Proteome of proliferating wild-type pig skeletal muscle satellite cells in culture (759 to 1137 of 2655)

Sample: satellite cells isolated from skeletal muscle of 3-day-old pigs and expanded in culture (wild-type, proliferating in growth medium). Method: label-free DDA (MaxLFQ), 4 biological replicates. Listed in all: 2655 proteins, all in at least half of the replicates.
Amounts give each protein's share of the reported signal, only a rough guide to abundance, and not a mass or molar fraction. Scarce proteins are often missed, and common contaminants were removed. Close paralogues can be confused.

gene or accession	protein	share (ppm)	found in
XP_020925123.1	protein CDV3 homolog	210	4/4
NP_001186292.1	calcium-binding mitochondrial carrier protein SCaMC-1	210	4/4
XP_003122718.1	transmembrane protein 109	210	4/4
XP_020931811.1	obg-like ATPase 1	210	4/4
XP_020917931.1	eukaryotic translation initiation factor 3 subunit F	210	4/4
XP_020947525.1	methionine--tRNA ligase, cytoplasmic isoform X1	210	4/4
XP_020948755.1	tubulin--tyrosine ligase-like protein 12	210	4/4
XP_020935286.1	dihydrofolate reductase isoform X1	210	4/4
XP_003354387.3	transcription elongation regulator 1	210	4/4
CRYAB	Alpha-crystallin B chain	210	4/4
XP_020925039.1	transmembrane protein 43	210	4/4
XP_020951173.1	heterogeneous nuclear ribonucleoprotein R isoform X2	210	4/4
FH	Fumarate hydratase, mitochondrial	210	4/4
XP_020931600.1	UDP-glucose:glycoprotein glucosyltransferase 1 isoform X1	210	4/4
XP_005660807.1	peptidyl-prolyl cis-trans isomerase FKBP2 isoform X2	200	4/4
XP_003356046.1	ras-related protein R-Ras	200	4/4
NP_001335683.1	thymopoietin	200	4/4
NP_001231937.1	26S proteasome regulatory subunit 7	200	4/4
MTX2	Metaxin-2	200	4/4
XP_020927196.1	collagen alpha-1(XVIII) chain isoform X8	200	4/4
XP_020927108.1	ATP synthase-coupling factor 6, mitochondrial	200	4/4
XP_003131870.1	replication protein A 70 kDa DNA-binding subunit	200	4/4
XP_001928883.1	density-regulated protein	200	4/4
NP_001335901.1	trifunctional enzyme subunit beta, mitochondrial	200	4/4
XP_003483009.1	26S proteasome non-ATPase regulatory subunit 12	200	4/4
XP_003354038.1	mitochondrial import inner membrane translocase subunit Tim13	200	4/4
XP_013852513.1	ubiquitin-associated protein 2-like isoform X1	200	4/4
XP_005657399.1	RNA-binding protein EWS isoform X11	200	4/4
NP_001161122.1	S-adenosylmethionine synthase isoform type-2	200	4/4
NP_001090973.1	heat shock protein 105 kDa	200	4/4
XP_020955529.1	protein ERGIC-53	200	4/4
XP_003128533.4	chondroitin sulfate proteoglycan 4	200	4/4
NP_001172115.1	aspartyl aminopeptidase	200	4/4
XP_003126310.2	extended synaptotagmin-1	200	4/4
XP_020943481.1	ATP-dependent RNA helicase DDX1	200	4/4
NP_001230432.1	adipogenesis regulatory factor	200	4/4
XP_020928802.1	paxillin isoform X7	200	4/4
XP_003124036.3	catenin alpha-1	200	4/4
PPP2R2A	Serine/threonine-protein phosphatase 2A 55 kDa regulatory subunit B alpha isoform	200	4/4
XP_005665516.1	cytochrome b-c1 complex subunit 6, mitochondrial isoform X1	200	4/4
XP_003359391.1	nucleoplasmin-3	200	4/4
XP_020927605.1	heterogeneous nuclear ribonucleoprotein H3 isoform X2	200	4/4
XP_003127625.1	procollagen-lysine,2-oxoglutarate 5-dioxygenase 1	200	4/4
XP_003123029.2	switch-associated protein 70	200	4/4
NP_001231584.1	mesencephalic astrocyte-derived neurotrophic factor precursor	200	4/4
XP_003126304.1	SAP domain-containing ribonucleoprotein	200	4/4
PSME1	Proteasome activator complex subunit 1	190	4/4
XP_005660979.1	26S protease regulatory subunit 6A isoform X2	190	4/4
XP_020950862.1	protein RER1	190	4/4
XP_003126970.2	nuclear transport factor 2	190	4/4
XP_020946919.1	early endosome antigen 1	190	4/4
XP_005666247.1	protein transport protein Sec23A	190	4/4
XP_020953078.1	NEDD8-conjugating enzyme Ubc12	190	4/4
XP_020943699.1	eukaryotic translation initiation factor 3 subunit C	190	4/4
NP_001357766.1	PALM2-AKAP2 protein isoform 1 (PALM2-AKAP2)	190	4/4
XP_005670078.1	AP-2 complex subunit mu isoform X1	190	4/4
XP_003135175.1	3-hydroxyacyl-CoA dehydrogenase type-2 isoform X1	190	4/4
NP_001231142.1	ADP-ribosylation factor-like protein 6-interacting protein 1	190	4/4
XP_020949905.1	vacuolar protein sorting-associated protein 35	190	4/4
PCMT1	Protein-L-isoaspartate(D-aspartate) O-methyltransferase	190	4/4
EIF2S3	Eukaryotic translation initiation factor 2 subunit 3	190	4/4
XP_003127676.1	EF-hand domain-containing protein D2	190	4/4
XP_005657205.1	protein SON isoform X4	190	4/4
ABCF1	ATP-binding cassette sub-family F member 1	190	4/4
DLST	Dihydrolipoyllysine-residue succinyltransferase component of 2-oxoglutarate dehydrogenase complex, mitochondrial	190	4/4
ATP1B1	Sodium/potassium-transporting ATPase subunit beta-1	190	4/4
XP_003124018.1	heterogeneous nuclear ribonucleoprotein A0	190	4/4
COX5B	Cytochrome c oxidase subunit 5B, mitochondrial	190	4/4
XP_020919796.1	melanoma inhibitory activity protein 3 isoform X5	190	4/4
XP_001926746.1	transmembrane emp24 domain-containing protein 10	190	4/4
XP_001928080.1	mitotic checkpoint protein BUB3 isoform X2	190	4/4
XP_020936141.1	protein diaphanous homolog 2 isoform X4	190	4/4
PAFAH1B1	Platelet-activating factor acetylhydrolase IB subunit alpha	190	4/4
XP_003134450.6	charged multivesicular body protein 4b	190	4/4
XP_020930487.1	Golgi reassembly-stacking protein 2	180	4/4
XP_020937324.1	eukaryotic translation initiation factor 5	180	4/4
ARL3	ADP-ribosylation factor-like protein 3	180	4/4
HPRT1	Hypoxanthine-guanine phosphoribosyltransferase	180	4/4
PGM3	Phosphoacetylglucosamine mutase	180	4/4
XP_005660678.3	glutathione S-transferase P-like	180	2/4
XP_005673383.1	drebrin-like protein isoform X2	180	4/4
NP_001231652.1	eukaryotic translation initiation factor 3 subunit D	180	4/4
XP_003359898.2	tRNA (cytosine(34)-C(5))-methyltransferase isoform X2	180	4/4
XP_020924841.1	26S proteasome non-ATPase regulatory subunit 6	180	4/4
LAP3	Cytosol aminopeptidase	180	4/4
NP_001182437.1	glycogen [starch] synthase, muscle	180	4/4
XP_020937128.1	DNA replication licensing factor MCM5	180	4/4
XP_003355623.1	Y-box-binding protein 3 isoform X2	180	3/4
XP_020951123.1	E3 ubiquitin-protein ligase UBR4	180	4/4
XP_020940673.1	platelet-derived growth factor receptor beta	180	4/4
NP_001103415.1	cadherin-13 precursor	180	4/4
XP_005671393.1	delta-1-pyrroline-5-carboxylate synthase isoform X2	180	4/4
XP_001925287.3	integrin alpha-5	180	4/4
CD46	Membrane cofactor protein	180	4/4
CSNK2B	Casein kinase II subunit beta	180	4/4
XP_003359288.1	adenosine kinase isoform X1	180	4/4
XP_001927816.1	phosphatidylinositol transfer protein beta isoform isoform X2	180	4/4
DAD1	Dolichyl-diphosphooligosaccharide--protein glycosyltransferase subunit DAD1	180	4/4
NP_001098775.1	translocation protein SEC62	180	4/4
NP_001092055.1	AP-3 complex subunit beta-1	180	4/4
XP_020936417.1	emerin isoform X2	180	4/4
NP_999159.1	dihydrolipoyllysine-residue acetyltransferase component of pyruvate dehydrogenase complex, mitochondrial precursor	180	4/4
XP_020922091.1	THO complex subunit 4 isoform X2	180	4/4
XP_020951579.1	proteasome subunit beta type-2	180	4/4
XP_020941824.1	myosin-11	180	4/4
XP_001927358.1	prefoldin subunit 2	180	4/4
NP_001161887.1	sterol carrier protein 2	180	4/4
XP_005661445.1	DAZ-associated protein 1 isoform X2	180	4/4
XP_003123418.5	ATP-dependent RNA helicase DDX39A	180	4/4
XP_003353868.2	LRRN4 C-terminal-like protein	180	4/4
NP_001231762.1	alcohol dehydrogenase class-3	170	4/4
ALDH2	Aldehyde dehydrogenase, mitochondrial	170	4/4
XP_020932552.1	clathrin interactor 1 isoform X1	170	4/4
ATP2A2	Sarcoplasmic/endoplasmic reticulum calcium ATPase 2	170	4/4
XP_001928829.1	splicing factor 3B subunit 1 isoform X1	170	4/4
NP_001116558.1	basigin precursor	170	4/4
NP_001121929.1	pre-mRNA-processing factor 19	170	4/4
XP_020929123.1	SEC23-interacting protein	170	4/4
XP_003129362.1	eukaryotic translation initiation factor 4E isoform X2	170	4/4
XP_020953003.1	transcription intermediary factor 1-beta isoform X1	170	4/4
XP_003356800.1	serine/threonine-protein kinase Nek9	170	4/4
XP_003483474.1	vacuolar protein sorting-associated protein 29 isoform X2	170	4/4
XP_020941230.1	kinectin isoform X3	170	4/4
CTH	Cystathionine gamma-lyase	170	4/4
XP_020944965.1	YTH domain-containing family protein 3 isoform X3	170	4/4
NP_001231315.1	peptidyl-prolyl cis-trans isomerase D	170	4/4
XP_020957352.1	bifunctional 3-phosphoadenosine 5-phosphosulfate synthase 1 isoform X1	170	4/4
XP_003360292.2	pyruvate dehydrogenase E1 component subunit alpha, somatic form, mitochondrial	170	4/4
XP_013854647.1	polyadenylate-binding protein 4 isoform X11	170	4/4
XP_005661041.1	apoptosis inhibitor 5 isoform X2	170	4/4
XP_020931400.1	collagen alpha-3(VI) chain	170	4/4
PIP4K2A	Phosphatidylinositol 5-phosphate 4-kinase type-2 alpha	170	2/4
EIF4A3	Eukaryotic initiation factor 4A-III	170	4/4
XP_005661108.1	eukaryotic translation initiation factor 3 subunit M	170	4/4
XP_005652838.1	mitochondrial glutamate carrier 1	170	4/4
XP_003122699.2	DNA damage-binding protein 1	170	4/4
XP_001928782.2	26S protease regulatory subunit 10B	170	4/4
XP_020937309.1	cysteine-rich protein 1	170	4/4
XP_020952627.1	CTP synthase 1	170	4/4
NP_001231072.1	sorcin isoform 2	170	4/4
XP_003357800.1	ras-related protein Rab-18 isoform X1	170	4/4
XP_003122504.1	AH receptor-interacting protein isoform X1	170	4/4
XP_003130369.3	calcyclin-binding protein isoform X1	170	4/4
NP_001192332.1	tubulin-folding cofactor B	170	4/4
XP_013848274.2	collagen alpha-1(XII) chain isoform X2	170	4/4
XP_020926311.1	glutamine--tRNA ligase	170	4/4
XP_005666819.2	general vesicular transport factor p115	170	4/4
XP_020932829.1	inhibitor of nuclear factor kappa-B kinase subunit beta isoform X2	170	4/4
NP_001231408.1	derlin-1	160	2/4
XP_020945028.1	acyl-protein thioesterase 1	160	4/4
XP_005663081.2	transmembrane protein 70, mitochondrial isoform X2	160	2/4
XP_003127843.1	splicing factor 3A subunit 3	160	4/4
NP_001124208.1	bifunctional purine biosynthesis protein ATIC	160	4/4
XP_005661793.1	prefoldin subunit 1	160	4/4
XP_020918855.1	plasma membrane calcium-transporting ATPase 4 isoform X2	160	4/4
XP_020919646.1	dnaJ homolog subfamily A member 1 isoform X1	160	4/4
NP_999293.1	protein phosphatase 3 catalytic subunit alpha	160	4/4
DCPS	m7GpppX diphosphatase	160	4/4
CHORDC1	Cysteine and histidine-rich domain-containing protein 1	160	4/4
XP_020949464.1	splicing factor 3B subunit 3	160	4/4
XP_020947123.1	E3 ubiquitin-protein ligase RBX1 isoform X2	160	4/4
QDPR	Dihydropteridine reductase	160	4/4
NP_001177161.2	2,4-dienoyl-CoA reductase [(3E)-enoyl-CoA-producing], mitochondrial	160	4/4
SPARC	SPARC	160	4/4
NP_001106907.1	alpha-2-macroglobulin receptor-associated protein precursor	160	4/4
XP_020931266.1	cytoplasmic FMR1-interacting protein 1	160	4/4
XP_020938823.1	very-long-chain 3-oxoacyl-CoA reductase isoform X1	160	4/4
NP_001034835.1	fatty acid-binding protein 5	160	4/4
CAV2	Caveolin-2	160	4/4
PGRMC1	Membrane-associated progesterone receptor component 1	160	4/4
XP_020932999.1	U2 small nuclear ribonucleoprotein B isoform X1	160	4/4
XP_020952315.1	transcription factor BTF3 homolog 4 isoform X1	160	4/4
XP_001926664.3	cytochrome b-c1 complex subunit 1, mitochondrial isoform X4	160	4/4
XP_020930478.1	phenylalanine--tRNA ligase beta subunit isoform X1	160	4/4
XP_001929591.1	protein S100-A2	160	4/4
NP_999459.1	tropomodulin-3	160	4/4
XP_013834996.1	dolichyl-diphosphooligosaccharide--protein glycosyltransferase subunit STT3A isoform X1	160	4/4
DCTN2	Dynactin subunit 2	160	4/4
NP_001230809.1	PRA1 family protein 2	160	4/4
XP_005655770.2	anoctamin-6	160	4/4
XP_003123541.1	procollagen galactosyltransferase 1	150	4/4
XP_020928598.1	ataxin-2 isoform X33	150	4/4
XP_020933264.1	tumor protein D54 isoform X4	150	4/4
XP_003129926.1	oligoribonuclease, mitochondrial	150	4/4
XP_003355965.1	flavin reductase (NADPH)	150	4/4
NP_001038040.1	isocitrate dehydrogenase	150	4/4
XP_003126917.1	ATP-dependent RNA helicase DDX19A	150	4/4
NP_001041535.1	jupiter microtubule associated homolog 2	150	4/4
NP_001189469.1	transmembrane emp24 domain-containing protein 7 precursor	150	4/4
XP_020920069.1	protein enabled homolog isoform X20	150	4/4
ENO3	Beta-enolase	150	4/4
XP_003128148.2	peptidyl-prolyl cis-trans isomerase H isoform X4	150	4/4
XP_003132130.2	COX assembly mitochondrial protein homolog isoform X1	150	4/4
XP_020949053.1	nuclear pore complex protein Nup93 isoform X1	150	4/4
NP_001230627.1	acireductone dioxygenase	150	4/4
XP_020952569.1	prolyl 3-hydroxylase 1 isoform X2	150	4/4
XP_020926897.1	fragile X mental retardation syndrome-related protein 1 isoform X1	150	4/4
XP_013834908.1	probable ATP-dependent RNA helicase DDX6 isoform X1	150	4/4
XP_020925394.1	importin subunit alpha-3 isoform X1	150	4/4
XP_003134451.1	RNA-binding protein Raly isoform X7	150	4/4
XP_020935490.1	ubiquilin-2	150	4/4
XP_003127246.2	urokinase plasminogen activator surface receptor	150	4/4
XP_003121921.1	phospholipase A-2-activating protein isoform X1	150	4/4
XP_003483287.1	DNA replication licensing factor MCM2	150	4/4
XP_020918145.1	cytosolic non-specific dipeptidase isoform X1	150	4/4
NP_001230874.1	heat shock protein 75 kDa, mitochondrial	150	4/4
XP_003122673.2	isoaspartyl peptidase/L-asparaginase isoform X1	150	4/4
XP_005654787.1	cdc42-interacting protein 4 isoform X1	150	4/4
XP_003481357.1	low molecular weight phosphotyrosine protein phosphatase isoform X1	150	4/4
NP_001172070.1	ornithine aminotransferase, mitochondrial	150	4/4
XP_020941920.1	procollagen-lysine,2-oxoglutarate 5-dioxygenase 3 isoform X2	150	4/4
XP_020919475.1	nucleoprotein TPR isoform X1	150	4/4
NP_001072147.1	CD81 antigen	150	4/4
XP_020942757.1	U5 small nuclear ribonucleoprotein 200 kDa helicase isoform X1	150	4/4
XP_020940039.1	PDZ and LIM domain protein 7 isoform X5	150	4/4
XP_013850523.2	alpha-aminoadipic semialdehyde dehydrogenase	150	4/4
XP_020936412.1	rab GDP dissociation inhibitor alpha isoform X2	150	4/4
XP_020931560.1	titin	150	4/4
XP_003135172.3	structural maintenance of chromosomes protein 1A isoform X2	150	4/4
ATP5MF	ATP synthase F(0) complex subunit f, mitochondrial	150	4/4
XP_020953292.1	heterochromatin protein 1-binding protein 3 isoform X1	150	4/4
NP_001231184.1	lysosome-associated membrane glycoprotein 2 isoform 1 precursor	150	4/4
XP_003483500.1	splicing factor 3A subunit 1	150	4/4
XP_020942942.1	MICOS complex subunit MIC60 isoform X3	150	4/4
XP_020919488.1	cytosolic phospholipase A2	150	4/4
XP_020923109.1	26S proteasome non-ATPase regulatory subunit 11	150	4/4
ARL6IP5	PRA1 family protein 3	150	4/4
XP_020930237.1	SPATS2-like protein isoform X2	150	4/4
XP_020954233.1	aldehyde dehydrogenase family 1 member A3	150	4/4
XP_020929118.1	phosphatidylinositol 4-kinase alpha isoform X3	150	4/4
XP_013841971.1	N-alpha-acetyltransferase 10 isoform X2	150	4/4
XP_020951089.1	protein RCC2	150	4/4
XP_020934054.1	DNA topoisomerase 1	150	4/4
XP_020924904.1	niban-like protein 1 isoform X1	150	4/4
XP_020949519.1	26S proteasome non-ATPase regulatory subunit 7	150	4/4
XP_020939516.1	KN motif and ankyrin repeat domain-containing protein 2 isoform X2	150	4/4
XP_020941852.1	DNA replication licensing factor MCM7 isoform X1	150	4/4
XP_020922865.1	C-Jun-amino-terminal kinase-interacting protein 4 isoform X12	150	4/4
XP_020943240.1	echinoderm microtubule-associated protein-like 4 isoform X4	150	4/4
NP_001230508.1	thymidylate synthase	140	4/4
PPP1R18	Phostensin	140	4/4
XP_005657914.1	armadillo repeat-containing X-linked protein 3	140	4/4
XP_020934722.1	2-oxoglutarate dehydrogenase, mitochondrial isoform X3	140	4/4
XP_001927288.1	developmentally-regulated GTP-binding protein 1	140	4/4
XP_003481998.1	spermidine synthase isoform X2	140	4/4
XP_005665433.3	nexilin isoform X2	140	4/4
XP_001928284.1	thioredoxin-related transmembrane protein 1 isoform X1	140	4/4
XP_020920725.1	ATP-dependent 6-phosphofructokinase, platelet type	140	4/4
XP_020934043.1	core histone macro-H2A.1 isoform X4	140	4/4
XP_020945578.1	acidic leucine-rich nuclear phosphoprotein 32 family member E isoform X1	140	4/4
XP_020934839.1	PDZ and LIM domain protein 4 isoform X1	140	4/4
XP_005664641.1	26S proteasome non-ATPase regulatory subunit 8	140	4/4
XP_003132357.4	succinate--CoA ligase	140	4/4
DCTN1	Dynactin subunit 1	140	4/4
XP_020918538.1	platelet-activating factor acetylhydrolase IB subunit beta	140	4/4
XP_020940420.1	S-phase kinase-associated protein 1	140	4/4
XP_003355772.1	adenine phosphoribosyltransferase isoform X4	140	4/4
XP_020930148.1	myc box-dependent-interacting protein 1 isoform X34	140	4/4
NP_001230226.1	collagen alpha-1(III) chain precursor	140	4/4
XP_020933670.1	CD151 antigen isoform X1	140	4/4
XP_020939130.1	regulator of nonsense transcripts 1 isoform X4	140	4/4
XP_001925115.3	inorganic pyrophosphatase	140	4/4
XP_005653559.1	protein unc-45 homolog A isoform X2	140	4/4
XP_020923228.1	pre-mRNA-processing-splicing factor 8	140	4/4
XP_003131544.1	26S proteasome non-ATPase regulatory subunit 3	140	4/4
XP_005664212.1	twinfilin-1	140	4/4
XP_020922253.1	collagen alpha-1(XV) chain	140	4/4
XP_005655311.1	protein phosphatase 1G isoform X1	140	4/4
NP_001231105.1	MICOS complex subunit MIC19	140	4/4
XP_020955153.1	acyl-coenzyme A thioesterase 1-like	140	4/4
NP_001161113.1	copper transport protein ATOX1	140	4/4
NP_001230474.1	eukaryotic translation elongation factor 1 epsilon-1	140	4/4
XP_005657041.1	BUB3-interacting and GLEBS motif-containing protein ZNF207 isoform X7	140	4/4
XP_003124275.1	26S proteasome non-ATPase regulatory subunit 13	140	4/4
NP_001231176.1	cleavage and polyadenylation specificity factor subunit 5	140	4/4
XP_020949513.1	IST1 homolog isoform X1	140	4/4
XP_020955066.1	serine/arginine-rich splicing factor 5 isoform X2	140	4/4
VDAC3	Non-selective voltage-gated ion channel VDAC3	140	4/4
XP_020918084.1	nuclear mitotic apparatus protein 1 isoform X1	140	4/4
XP_003353244.2	costars family protein ABRACL	140	3/4
CYCS	Cytochrome c	140	4/4
XP_020931579.1	nucleolar protein 58 isoform X1	140	4/4
NP_001239143.1	ADP-ribosylation factor-like protein 8B	140	4/4
XP_020934411.1	glia maturation factor beta isoform X1	140	4/4
NP_001177109.1	dynein light chain roadblock-type 1	140	4/4
XP_020920472.1	signal transducing adapter molecule 1	140	4/4
NP_001090990.2	membrane-associated progesterone receptor component 2	130	4/4
XP_020931135.1	leucine-rich repeat flightless-interacting protein 1 isoform X5	130	4/4
XP_001927475.1	ADP/ATP translocase 2	130	4/4
NP_001231465.1	thrombospondin-1 precursor	130	4/4
XP_013839642.1	26S proteasome non-ATPase regulatory subunit 14	130	4/4
XP_020938978.1	eukaryotic translation initiation factor 4 gamma 2, partial	130	4/4
XP_020943802.1	band 4.1-like protein 2 isoform X5	130	4/4
XP_001925861.1	calcium uniporter protein, mitochondrial isoform X1	130	4/4
XP_020925797.1	serine/threonine-protein kinase PAK 2	130	4/4
NP_001090937.1	cytochrome c oxidase subunit NDUFA4	130	4/4
XP_020921874.1	importin subunit alpha-1 isoform X1	130	4/4
NP_001090942.2	cytochrome c oxidase subunit 6C	130	4/4
XP_005661508.1	vesicular integral-membrane protein VIP36 isoform X1	130	4/4
CAPN1	Calpain-1 catalytic subunit	130	4/4
HEBP1	Heme-binding protein 1	130	4/4
XP_020943355.1	CAD protein	130	4/4
XP_020957399.1	rap1 GTPase-GDP dissociation stimulator 1 isoform X1	130	4/4
XP_005662376.1	LIM and senescent cell antigen-like-containing domain protein 1 isoform X2	130	4/4
XP_005674066.1	translocon-associated protein subunit delta isoform X2	130	4/4
XP_020944132.1	rho guanine nucleotide exchange factor 2 isoform X12	130	4/4
NP_001231386.1	proteasome assembly chaperone 1	130	4/4
XP_005671073.1	cyclin-dependent kinase 1 isoform X1	130	4/4
XP_020925129.1	signal recognition particle receptor subunit beta	130	4/4
NP_001230424.1	cytoplasmic dynein 1 intermediate chain 2	130	4/4
XP_020924979.1	protein SEC13 homolog	130	4/4
XP_003134215.1	NADH dehydrogenase [ubiquinone] iron-sulfur protein 6, mitochondrial	130	4/4
NP_001177126.1	NADH dehydrogenase [ubiquinone] 1 alpha subcomplex subunit 8	130	4/4
XP_020918868.1	zinc finger CCCH domain-containing protein 11A	130	4/4
XP_005671423.1	transmembrane 9 superfamily member 3	130	4/4
XP_013843825.1	protein mago nashi homolog 2 isoform X1	130	4/4
XP_020923641.1	protein flightless-1 homolog isoform X1	130	4/4
XP_020949569.1	sorting nexin-1	130	4/4
XP_020938970.1	alpha-parvin	130	4/4
XP_020950568.1	myeloid-associated differentiation marker	130	4/4
XP_020944110.1	monocarboxylate transporter 1 isoform X1	130	4/4
XP_020920924.1	ubiquitin-fold modifier 1 isoform X2	130	4/4
XP_003131896.1	tax1-binding protein 3	130	4/4
XP_005664555.1	cytochrome c oxidase subunit 6B1 isoform X1	130	4/4
XP_020939791.1	nuclear factor 1 C-type isoform X8	130	4/4
ACADL	Long-chain specific acyl-CoA dehydrogenase, mitochondrial	130	4/4
XP_003133368.1	signal peptidase complex subunit 3	130	4/4
NP_001239141.1	ATP-dependent RNA helicase DHX15	130	4/4
XP_003128059.3	UMP-CMP kinase	130	4/4
XP_001925485.1	H/ACA ribonucleoprotein complex subunit 3	130	4/4
XP_001928988.1	ribonuclease UK114	130	4/4
XP_013837609.2	GMP synthase [glutamine-hydrolyzing] isoform X2	130	4/4
SDHB	Succinate dehydrogenase [ubiquinone] iron-sulfur subunit, mitochondrial	130	4/4
XP_020950075.1	heterogeneous nuclear ribonucleoprotein U-like protein 1	130	4/4
XP_020945551.1	ceramide synthase 2 isoform X1	130	4/4
XP_020923822.1	26S proteasome non-ATPase regulatory subunit 5	130	4/4
XP_020951588.1	thyroid hormone receptor-associated protein 3	130	4/4
THOP1	Thimet oligopeptidase	130	4/4
NP_001231314.1	cytidine deaminase	130	4/4
XP_020944849.1	elongin-C	130	4/4
XP_001924848.1	DNA replication licensing factor MCM3	130	4/4
PSMB7	Proteasome subunit beta type-7	130	4/4
BAG6	Large proline-rich protein BAG6	130	4/4
XP_020927201.1	cytoplasmic dynein 1 light intermediate chain 1	120	4/4
XP_020947120.1	ran GTPase-activating protein 1	120	4/4
XP_020954529.1	elongation factor-like GTPase 1	120	4/4
XP_013841770.2	stomatin-like protein 2, mitochondrial	120	4/4
XP_005668506.1	protein SGT1 homolog	120	4/4
XP_020953010.1	EH domain-containing protein 4	120	4/4
NP_001231034.1	tubulin-specific chaperone D	120	4/4
XP_003131254.1	28S ribosomal protein S7, mitochondrial	120	4/4
XP_020920317.1	ubiquilin-1 isoform X1	120	4/4
XP_020943022.1	MOB kinase activator 1A	120	4/4
XP_020942438.1	monofunctional C1-tetrahydrofolate synthase, mitochondrial	120	4/4
PPP1CB	Serine/threonine-protein phosphatase PP1-beta catalytic subunit	120	4/4
OSTF1	Osteoclast-stimulating factor 1	120	4/4
NP_999423.2	cAMP-dependent protein kinase type II-alpha regulatory subunit	120	4/4
XP_020932367.1	la-related protein 1	120	4/4
XP_020922114.1	39S ribosomal protein L12, mitochondrial isoform X2	120	4/4
SUMO1	Small ubiquitin-related modifier 1	120	4/4
XP_003131241.1	galactokinase	120	4/4
XP_020953202.1	mitochondrial import inner membrane translocase subunit TIM50	120	4/4
XP_005655306.1	protein dpy-30 homolog isoform X1	120	4/4
XP_020956533.1	C-terminal-binding protein 1 isoform X5	120	4/4
TES	Testin	120	4/4
NP_001136140.1	H/ACA ribonucleoprotein complex subunit DKC1	120	4/4
NP_001070689.1	transformer-2 protein homolog beta	120	4/4
XP_020947161.1	TRIO and F-actin-binding protein isoform X1	120	4/4
NP_001177141.1	DDRGK domain-containing protein 1	120	4/4
XP_020930230.1	erlin-2 isoform X2	120	4/4
NP_001014971.1	collagen alpha-1(V) chain precursor	120	4/4
XP_003124603.3	cytochrome b-c1 complex subunit 2, mitochondrial	120	4/4
XP_020946564.1	cleavage and polyadenylation specificity factor subunit 6 isoform X4	120	4/4
XP_020922850.1	luc7-like protein 3 isoform X6	120	4/4
XP_020934513.1	putative RNA-binding protein Luc7-like 2 isoform X8	120	4/4
XP_003133833.1	NADH dehydrogenase [ubiquinone] 1 alpha subcomplex subunit 10, mitochondrial	120	4/4
XP_013841261.2	transcriptional activator protein Pur-beta	120	4/4
XP_013837622.1	structural maintenance of chromosomes protein 4 isoform X2	120	4/4
NP_001038025.1	serine/threonine-protein phosphatase PP1-gamma catalytic subunit	120	4/4